Isovaleryl-CoA dehydrogenase, mitochondrial (VIT_06s0004g03140) in Vitis vinifera

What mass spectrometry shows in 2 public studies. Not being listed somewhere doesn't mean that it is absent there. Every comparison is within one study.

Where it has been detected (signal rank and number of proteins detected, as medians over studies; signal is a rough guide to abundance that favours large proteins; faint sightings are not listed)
• leaf  rank 970 of 2900 (1 study)
• leaf (Vitis vinifera with Grapevine red blotch virus)  rank 1200 of 3000 (1 study)
• leaf petiole (Vitis vinifera with Grapevine red blotch virus)  rank 2400 of 4000 (1 study)
• leaf petiole  rank 2700 of 3900 (1 study)

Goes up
• berry mesocarp of Niagara Rosada grapevine; veraison vs pre-veraison: 1.6x (n=3)
• berry mesocarp of Niagara Rosada grapevine; post-veraison vs pre-veraison: 4.1x (n=3)
• berry mesocarp of Niagara Rosada grapevine; post-veraison vs veraison: 2.4x (n=3)